Chlorocebus sabaeus CHMP4A (Charged multivesicular body protein 4A)

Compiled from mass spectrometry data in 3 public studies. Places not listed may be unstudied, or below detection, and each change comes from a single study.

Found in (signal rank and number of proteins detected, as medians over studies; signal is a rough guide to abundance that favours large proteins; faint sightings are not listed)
- Vero E6 cells; rank 1600 of 6100 (1 study)
- Vero E6 cells (Chlorocebus sabaeus with Severe acute respiratory syndrome coronavirus 2); rank 2000 of 5300 (2 studies, 1500 to 2500)
- COS-7 cells; rank 5200 of 7900 (1 study)